== BTBD1, BTB/POZ domain-containing protein 1, Homo sapiens ==

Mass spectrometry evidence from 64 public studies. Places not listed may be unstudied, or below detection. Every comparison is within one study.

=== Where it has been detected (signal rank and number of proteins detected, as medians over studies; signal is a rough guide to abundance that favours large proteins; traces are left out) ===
- skeletal muscle: no. 2400 of 5100 (1 study)
- HEK293 Flp-In cells: no. 3500 of 8400 (1 study)
- IMR-90 cells: no. 3400 of 7500 (1 study)
- HLE-B3 cells: no. 2700 of 4600 (1 study)
- cultured breast cell line: no. 3600 of 6900 (1 study)
- blastocyst: no. 3300 of 5800 (1 study)
- iPSC-derived cardiomyocytes: no. 4100 of 8600 (2 studies, 3500 to 4700)
- HEK293T cells: no. 3800 of 7300 (3 studies, 3100 to 5400)
- Flp-In 293 cells: no. 4100 of 7700 (1 study)
- K029A cells: no. 3800 of 6300 (1 study)
- RKO cells: no. 4100 of 7000 (1 study)
- SCaBER cells: no. 3800 of 5400 (1 study)
- NCI-H929 cells: no. 4800 of 8500 (1 study)
- MCF7 cells: no. 4700 of 8100 (2 studies, 4500 to 4900)
- GP2d cells: no. 4300 of 6700 (1 study)
- BT-549 cells: no. 4600 of 7500 (1 study)
- mesangial cells: no. 4400 of 6800 (1 study)
- urothelial cells: no. 4700 of 7500 (1 study)
- urothelial cells (Homo sapiens with BK polyomavirus): no. 4700 of 7500 (1 study)
- JJN-3 cells: no. 5000 of 8400 (1 study)
- A375 cells: no. 4600 of 7100 (2 studies, 3500 to 5600)
- lymphoma cell lines: no. 5200 of 9100 (1 study)
- SUM159PT cells: no. 4700 of 7200 (1 study)
- DAOY cells: no. 4700 of 7000 (1 study)
- K562 cells: no. 5000 of 7700 (2 studies, 4300 to 5700)
- renal proximal tubular epithelial cells: no. 4900 of 7500 (1 study)
- A549 cells: no. 5300 of 8600 (2 studies, 4700 to 5900)
- LM2 cells: no. 4900 of 7400 (1 study)
- HAP1 cells: no. 5000 of 7600 (3 studies, 4000 to 5800)
- HCT116 cells: no. 4900 of 7300 (4 studies, 4500 to 6700)
- BT-20 cells: no. 5200 of 8100 (1 study)
- renal proximal tubular epithelial cells (Homo sapiens with BK polyomavirus): no. 5100 of 7500 (1 study)
- PC-3 cells: no. 5600 of 9000 (1 study)
- U2OS cells: no. 5500 of 8300 (2 studies, 5000 to 6000)
- PANC-1 cells: no. 5600 of 8600 (1 study)
- HT-1080 cells: no. 5800 of 8900 (1 study)
- MM.1S cells: no. 5600 of 8300 (1 study)
- MDA-MB-468 cells: no. 7200 of 11000 (1 study)
- HEK293 cells: no. 7500 of 11000 (1 study)
- SK-MEL-28 cells: no. 7500 of 11000 (1 study)

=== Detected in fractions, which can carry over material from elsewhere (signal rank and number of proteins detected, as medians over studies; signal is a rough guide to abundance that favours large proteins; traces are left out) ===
- HEK293T cells, microsomes: no. 1700 of 6400 (1 study)

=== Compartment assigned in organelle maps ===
- nucleus (UniProt gives cytoplasm): NCI-H1975 cells
- nucleus/chromatin (UniProt gives cytoplasm): U2OS cells
- ribosome: SGBS adipocytes

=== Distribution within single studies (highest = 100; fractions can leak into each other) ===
- fractions of HEK293T cells: microsomes 100, REEP5-positive ER membrane vesicles 55, whole 27
- fractions of HEK293T cells: microsomes 100, SEC61b-positive ER membrane vesicles 64, whole 41

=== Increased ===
- embryoid body differentiation vs undifferentiated stem cells [embryoid bodies differentiated from human H9 embryonic stem cells vs human H9 embryonic stem cells]: 1.5x (n=3)
- MLN4924 (2 µM, 6 h) vs DMSO [human HEK293T cells]: 2.3x (n=3)
- MLN4924 (2 µM, 24 h) vs DMSO [human HEK293T cells]: 4.8x (n=3)

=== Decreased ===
- gefitinib (48 h) vs untreated, both with control siRNA [human A431 epidermoid carcinoma cells]: 1.3x (n=3)
- FBL knockdown vs scrambled control, 96 h [cultured human cells]: 1.4x (n=3)
- polychromatophilic stage vs late basophilic stage [FACS-sorted erythroid cells from in vitro differentiation of human CD34+ hematopoietic stem and progenitor cells]: quantified only in LBaso (n=4)
- CD44 siRNA knockdown vs control [human Hs578T breast cancer cells]: 1.7x (n=3)
- DMAG-17 (3 days) vs untreated [proliferative early-passage human IMR90 lung fibroblasts]: 1.6x (n=3)
- day 60 vs day 5 of maturation, wild type [human iPSC-derived cardiomyocytes]: quantified only in WT day 5 (n=3)
- CD44 siRNA knockdown vs control [human MDA-MB-231 breast cancer cells]: 1.5x (n=3)
- TR-57 (150 nM, 48 h) vs DMSO vehicle [human MDA-MB-231 triple-negative breast cancer cells]: 1.7x (n=11)
- PRLX-93936 (500 nM, 10 h) vs DMSO [human PANC-1 pancreatic cancer cells]: 1.9x (n=3)
- 500 nM brequinar (7 days) vs DMSO [human PaTu-8902 pancreatic cancer cells]: 1.8x (n=3)
- 5 uM brequinar (7 days) vs DMSO [human PaTu-8902 pancreatic cancer cells]: 1.9x (n=3)
- signet ring carcinoma cells vs non-cancerous epithelial cells [laser-microdissected cells from formalin-fixed prostate tissue of a patient with signet ring cell carcinoma]: 3.9x (n=3)
- 10 µM TBBPA vs DMSO (8 days) [in vitro differentiated human SGBS adipocytes]: 1.5x (n=4)
- differentiation for 10 days vs undifferentiated, wild type [human SH-SY5Y neuroblastoma cells]: 1.6x (n=3)
- SW620 vs SW480 cells [human SW620 colorectal adenocarcinoma cells vs human SW480 colorectal adenocarcinoma cells]: 1.5x (n=3)
- MVA infection (12 h) vs mock-infected (12 h) [PMA-differentiated human THP-1 macrophages]: 1.9x (n=2)
- MVA infection with cytosine arabinoside (12 h) vs mock-infected (12 h) [PMA-differentiated human THP-1 macrophages]: 2x (n=2)
- temozolomide for 6 days vs untreated [human U251 glioblastoma cells under continuous temozolomide treatment]: 3.3x (n=5)
- H2O2 (60 min) vs untreated [chromatin fraction of human U2OS cells]: quantified only in untreated (n=4)
- aging vs control [human WI-38 fibroblast cells]: 1.5x

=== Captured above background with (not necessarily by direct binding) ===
- TurboID-TRIM52 pull-down vs TurboID-EGFP pull-down, both with epoxomicin [streptavidin pull-downs of biotinylated proteins from human RKO cells expressing TurboID-TRIM52 vs streptavidin pull-downs of biotinylated proteins from human RKO cells expressing TurboID-EGFP]: 5.8x (n=3)
- MCL1 pull-down vs control IgG, in control siRNA cells [immunoprecipitates from human U2OS cells]: quantified only in MCL1 IP, control siRNA (n=3)
- MCL1 pull-down vs control IgG, in HUWE1 siRNA cells [immunoprecipitates from human U2OS cells]: quantified only in MCL1 IP, HUWE1 knockdown (n=3)

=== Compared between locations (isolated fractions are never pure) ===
- microsomes vs cell lysate [human HEK293T cells expressing cleavable epitope-tagged REEP5]: 3.4x higher (n=3)
- microsomes vs cell lysate [human HEK293T cells expressing cleavable epitope-tagged SEC61b]: 2.3x higher (n=3)

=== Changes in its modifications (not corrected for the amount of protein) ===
- S30 phosphorylation (Q9H0C5): 10% serum (10 min) vs untreated [human BT-474 cells]: 1.7x higher (n=4)
- S30 phosphorylation (Q9H0C5): 10% serum (10 min) vs untreated [human DLD-1 cells]: 1.7x higher (n=4)
- S30 phosphorylation (Q9H0C5): 10% serum (10 min) vs untreated [human HaCaT cells]: 2.3x higher (n=4)